aldehyde dehydrogenase (NAD(+)) (Os09g0440300) in Oryza sativa

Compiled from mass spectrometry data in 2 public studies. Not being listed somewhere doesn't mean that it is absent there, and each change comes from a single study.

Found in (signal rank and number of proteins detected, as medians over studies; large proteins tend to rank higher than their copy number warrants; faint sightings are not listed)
  shoot	rank 830 of 4300 (1 study)
  shoot (Oryza sativa with Rhizoctonia solani)	rank 830 of 4300 (1 study)

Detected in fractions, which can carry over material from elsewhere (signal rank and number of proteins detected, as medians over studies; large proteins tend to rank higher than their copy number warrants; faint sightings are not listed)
  mature grain, starch granules	rank 200 of 1200 (1 study)
  shoot, extracellular vesicles (Oryza sativa with Rhizoctonia solani)	rank 850 of 3300 (1 study)
  shoot, extracellular vesicles	rank 930 of 3900 (1 study)